Title: Mus musculus Slc25a22 (Mitochondrial glutamate carrier 1) (entries 1 to 187 of 374)

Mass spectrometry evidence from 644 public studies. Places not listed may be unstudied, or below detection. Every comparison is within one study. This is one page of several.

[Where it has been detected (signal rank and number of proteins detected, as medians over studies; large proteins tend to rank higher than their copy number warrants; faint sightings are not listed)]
hippocampal graft (Homo sapiens with Mus musculus) [no. 160 of 7600 (1 study)]
primary neurons [no. 130 of 5000 (2 studies, 85 to 180)]
corpus callosum [no. 230 of 5100 (2 studies, 210 to 240)]
frontal cortex [no. 220 of 4200 (3 studies, 170 to 270)]
hippocampal neurons [no. 300 of 7300 (2 studies, 270 to 340)]
prefrontal cortex [no. 270 of 5600 (4 studies, 170 to 480)]
hippocampus [no. 230 of 4000 (50 studies, middle half 190 to 340)]
cortex [no. 240 of 3400 (4 studies, 140 to 410)]
hippocampal CA pyramidal cell layer [no. 270 of 3800 (1 study)]
mixed forebrain culture [no. 260 of 3300 (1 study)]
medial prefrontal cortex [no. 220 of 2400 (1 study)]
striatum [no. 320 of 4600 (10 studies, middle half 240 to 460)]
cortical neurons [no. 350 of 5100 (8 studies, middle half 310 to 460)]
cerebellum [no. 290 of 3400 (13 studies, middle half 240 to 510)]
thalamus [no. 390 of 5200 (2 studies, 280 to 510)]
brain [no. 370 of 4400 (44 studies, middle half 260 to 450)]
cerebral cortex [no. 370 of 4500 (15 studies, middle half 260 to 540)]
cultured hippocampal neurons [no. 370 of 4400 (1 study)]
Purkinje cells [no. 300 of 2600 (1 study)]
hypothalamus [no. 370 of 3600 (8 studies, middle half 250 to 470)]
forebrain excitatory neurons [no. 430 of 4700 (1 study)]
motor cortex [no. 290 of 2100 (1 study)]
olfactory bulb [no. 390 of 3600 (3 studies, 200 to 560)]
cerebral microvessels [no. 320 of 2300 (1 study)]
NSC-34 cells [no. 540 of 6300 (1 study)]
adipose tissue [no. 560 of 6500 (1 study)]
retina [no. 400 of 3000 (16 studies, middle half 340 to 510)]
caudate putamen [no. 280 of 1500 (1 study)]
dentate gyrus [no. 480 of 3800 (2 studies, 160 to 800)]
brainstem [no. 550 of 5000 (2 studies, 500 to 590)]
medial forebrain bundle [no. 310 of 1500 (1 study)]
neural retina [no. 650 of 6200 (2 studies, 370 to 930)]
ventral mesencephalon [no. 320 of 1500 (1 study)]
hippocampal slice culture [no. 380 of 1800 (1 study)]
small intestine epithelium [no. 630 of 4200 (2 studies, 490 to 770)]
brown adipose tissue [no. 640 of 4300 (11 studies, middle half 480 to 690)]
cortico-hippocampal neurons [no. 630 of 3800 (1 study)]
dentate gyrus granule cell layer [no. 630 of 3700 (1 study)]
nucleus accumbens [no. 430 of 1700 (4 studies, 180 to 510)]
kidney tubules [no. 840 of 6100 (2 studies, 760 to 920)]
ventral tegmental area [no. 640 of 3200 (1 study)]
liver [no. 780 of 4500 (92 studies, middle half 650 to 1000)]
circle of Willis [no. 780 of 4000 (1 study)]
hepatocytes [no. 780 of 3900 (5 studies, 280 to 2100)]
primary hepatocytes [no. 900 of 4900 (2 studies, 560 to 1200)]
liver-recruited macrophages [no. 880 of 4600 (1 study)]
dorsal root ganglion [no. 1200 of 7900 (3 studies, 1100 to 2900)]
gonadal adipose tissue [no. 1100 of 6400 (1 study)]
intestinal villus [no. 440 of 1000 (1 study)]
inhibitory forebrain neurons [no. 860 of 3800 (1 study)]
spinal cord [no. 800 of 3300 (5 studies, 440 to 2100)]
skeletal muscle fibers [no. 620 of 1800 (1 study)]
Neuro-2a cells [no. 1100 of 5200 (4 studies, 360 to 1800)]
right ventricle [no. 1100 of 4800 (4 studies, 790 to 2100)]
gastric epithelial cells [no. 1000 of 4400 (1 study)]
left ventricle [no. 1100 of 4700 (6 studies, 900 to 2100)]
cortical cultures (Mus musculus with Human alphaherpesvirus 1) [no. 1000 of 4100 (1 study)]
embryonic cerebral cortex [no. 1300 of 6200 (2 studies, 1100 to 1500)]
intestinal smooth muscle [no. 520 of 960 (1 study)]
left atrium [no. 1200 of 5300 (2 studies, 960 to 1500)]
pancreatic islets [no. 1300 of 5900 (5 studies, 860 to 1700)]
cardiomyocytes [no. 1100 of 3900 (2 studies, 810 to 1300)]
cecal submucosal edema [no. 780 of 2100 (1 study)]
soleus muscle [no. 1300 of 4900 (4 studies, 1000 to 1500)]
gonadal white adipocytes [no. 1600 of 7600 (1 study)]
hepatoma cells [no. 1800 of 8600 (1 study)]
J774A.1 cells [no. 1500 of 5900 (1 study)]
ileum [no. 1500 of 6100 (1 study)]
cone photoreceptors [no. 650 of 1100 (1 study)]
subcutaneous white adipose tissue [no. 1500 of 6100 (3 studies, 970 to 1600)]
right atrium [no. 1500 of 5500 (2 studies, 1000 to 1900)]
heart [no. 1200 of 3600 (31 studies, middle half 1100 to 1600)]
colon epithelium (Mus musculus with Citrobacter rodentium) [no. 1600 of 6300 (1 study)]
subcutaneous adipose tissue [no. 1600 of 6200 (2 studies, 1100 to 2100)]
cortical cultures [no. 1300 of 4200 (1 study)]
MH22a cells [no. 1600 of 6300 (1 study)]
mini-oocytes [no. 1600 of 6000 (1 study)]
IMG microglial cells [no. 1800 of 7700 (2 studies, 1800 to 1900)]
brain endothelial cells [no. 1400 of 4300 (5 studies, 730 to 2100)]
spinal cord macrophages [no. 1900 of 8400 (1 study)]
visceral adipose tissue [no. 1700 of 6300 (2 studies, 1200 to 2100)]
intestinal crypt (Paneth cell-enriched) [no. 670 of 1000 (1 study)]
sciatic nerve [no. 1800 of 6700 (4 studies, 1500 to 2400)]
immortalized macrophages [no. 1500 of 4900 (1 study)]
BMA3.1A7 cells [no. 1600 of 5500 (1 study)]
muscle-tendon junction [no. 1300 of 3400 (1 study)]
pericytes [no. 1500 of 5000 (1 study)]
MIN6 cells [no. 1600 of 5600 (2 studies, 1200 to 2000)]
immortalized bone marrow-derived macrophages [no. 1800 of 6300 (1 study)]
epididymal white adipose tissue [no. 1700 of 5500 (4 studies, 1500 to 3400)]
heart left ventricle [no. 1600 of 4600 (4 studies, 1200 to 2000)]
bone marrow [no. 2000 of 7600 (2 studies, 1500 to 2500)]
intestine [no. 2000 of 7600 (3 studies, 1500 to 2500)]
bone marrow-derived macrophages [no. 1800 of 6100 (9 studies, middle half 1700 to 2000)]
pancreas [no. 2000 of 7000 (3 studies, 1300 to 2000)]
splenic red pulp macrophages [no. 1900 of 6400 (1 study)]
N9 microglia [no. 1900 of 6300 (1 study)]
tendon [no. 1400 of 3000 (2 studies, 1200 to 1500)]
intestinal epithelial cells [no. 2200 of 7300 (1 study)]
thoracic aorta [no. 2200 of 7900 (1 study)]
forebrain [no. 1700 of 4700 (2 studies, 590 to 2900)]
skeletal muscle [no. 1600 of 3700 (8 studies, middle half 1200 to 2700)]
blood myeloid cells [no. 2000 of 6000 (1 study)]
microglia [no. 2100 of 6100 (8 studies, middle half 1600 to 2400)]
small intestine [no. 2200 of 6900 (1 study)]
full-grown oocytes [no. 1700 of 4200 (1 study)]
3T3-L1 adipocytes [no. 1200 of 2200 (1 study)]
naive CD4+ T cells [no. 1800 of 4500 (1 study)]
jejunum [no. 2000 of 5400 (3 studies, 1700 to 2900)]
colon epithelial cells [no. 2100 of 5800 (4 studies, 1400 to 3000)]
large intestine [no. 2300 of 7300 (1 study)]
kidney [no. 2000 of 5200 (21 studies, middle half 1600 to 2200)]
proximal colon [no. 2100 of 5900 (1 study)]
muscle [no. 1600 of 3500 (1 study)]
heart infarct border zone [no. 1500 of 2900 (1 study)]
RAW264.7 cells [no. 2100 of 5300 (3 studies, 1400 to 2200)]
reprogrammed hepatocytes [no. 1800 of 3800 (1 study)]
GT1-7 cells [no. 1700 of 3700 (1 study)]
stomach [no. 2500 of 7700 (3 studies, 1600 to 2600)]
embryo head [no. 2500 of 7400 (1 study)]
sperm [no. 1900 of 4200 (3 studies, 1400 to 2900)]
astrocytes [no. 2400 of 6800 (2 studies, 2300 to 2600)]
Hepa 1-6 cells [no. 2300 of 6100 (2 studies, 1900 to 2700)]
aorta [no. 1900 of 4400 (3 studies, 1600 to 2000)]
LM3 cells [no. 2300 of 5800 (1 study)]
cortical astrocytes [no. 2400 of 6500 (1 study)]
ovary [no. 2500 of 6900 (2 studies)]
Th17 cells [no. 2100 of 4600 (2 studies, 2000 to 2100)]
Y1 cells [no. 1800 of 3400 (1 study)]
preCFU-E bone marrow progenitors [no. 2000 of 4400 (1 study)]
late 2-cell embryo [no. 2200 of 5200 (2 studies, 1900 to 2600)]
embryo [no. 2300 of 5400 (2 studies, 2000 to 2600)]
tenocytes [no. 2500 of 6200 (1 study)]
colon [no. 2900 of 8200 (4 studies, 2200 to 3700)]
ML-1 cells [no. 2700 of 7000 (1 study)]
lung tumor [no. 2400 of 5500 (1 study)]
BV-2 cells [no. 2500 of 6100 (4 studies, 1600 to 4100)]
macrophages [no. 2400 of 5500 (2 studies, 2100 to 2800)]
Paneth cells (Mus musculus with Salmonella enterica) [no. 2200 of 4600 (1 study)]
Paneth cells [no. 2200 of 4600 (1 study)]
bone marrow-derived dendritic cells [no. 1900 of 3200 (1 study)]
thymus [no. 3000 of 7900 (2 studies, 2800 to 3200)]
marginal zone B cells [no. 2400 of 4900 (1 study)]
splenic marginal zone B cells [no. 2400 of 4900 (1 study)]
CD4+ T cells [no. 2800 of 7100 (6 studies, 1800 to 4300)]
late 1-cell embryo [no. 2500 of 5200 (2 studies, 2300 to 2700)]
somites [no. 3000 of 7500 (1 study)]
cecum [no. 2200 of 4200 (1 study)]
peritoneal macrophages [no. 2800 of 6800 (1 study)]
MII oocytes [no. 2500 of 5200 (2 studies, 2100 to 2900)]
diaphragm [no. 2700 of 6100 (1 study)]
induced regulatory T cells [no. 2100 of 3800 (1 study)]
C2C12 cells [no. 2700 of 6100 (2 studies, 2300 to 3100)]
distal colon [no. 2700 of 6000 (1 study)]
Hoxb8-derived macrophages [no. 2500 of 5100 (2 studies, 2000 to 3000)]
MEF cells [no. 2500 of 5100 (1 study)]
pancreatic cancer organoids [no. 2500 of 5100 (1 study)]
kidney glomerulus [no. 3300 of 8800 (1 study)]
tibialis anterior muscle [no. 1900 of 3000 (1 study)]
preosteoclasts [no. 2600 of 5600 (1 study)]
embryonic fibroblasts [no. 2900 of 6800 (14 studies, middle half 2300 to 3600)]
CD8+ T cells [no. 3000 of 6800 (12 studies, middle half 2800 to 3500)]
cultured microglia [no. 3000 of 7000 (1 study)]
head [no. 2800 of 5800 (1 study)]
bEnd.3 cells [no. 2700 of 5300 (2 studies, 2200 to 3100)]
C2C12 myotubes [no. 2700 of 5300 (2 studies, 1700 to 3700)]
gastrocnemius muscle [no. 2400 of 4100 (3 studies, 1100 to 2900)]
anterior presomitic mesoderm [no. 3200 of 7500 (1 study)]
fibroblasts [no. 3000 of 6400 (2 studies, 2900 to 3100)]
primary myoblasts [no. 2400 of 4100 (1 study)]
MutuDC cells [no. 3000 of 6400 (1 study)]
LLC cells [no. 2800 of 5500 (1 study)]
activated B cells [no. 3300 of 7800 (2 studies, 3100 to 3500)]
alveolar macrophages [no. 2400 of 4000 (1 study)]
activated CD4+ T cells [no. 2600 of 4600 (2 studies, 2500 to 2600)]
quadriceps muscle [no. 2600 of 4700 (2 studies, 2200 to 3000)]
intestinal organoids [no. 2800 of 5300 (2 studies, 2300 to 3400)]
lung [no. 3500 of 7900 (7 studies, 2500 to 3700)]
testis [no. 3900 of 9600 (2 studies, 2300 to 5400)]
calvarial osteoblasts [no. 2700 of 4800 (1 study)]
glomerulus [no. 3200 of 6300 (3 studies, 2300 to 3800)]
posterior presomitic mesoderm [no. 3400 of 7400 (1 study)]
hematopoietic progenitor cells [no. 3200 of 6600 (1 study)]
spleen [no. 3500 of 7800 (8 studies, middle half 3000 to 4000)]
T cells [no. 3300 of 6800 (2 studies, 1800 to 4900)]
fetal liver HSPCs [no. 2500 of 3800 (1 study)]
NIH-3T3 cells [no. 3100 of 5800 (4 studies, 2800 to 4200)]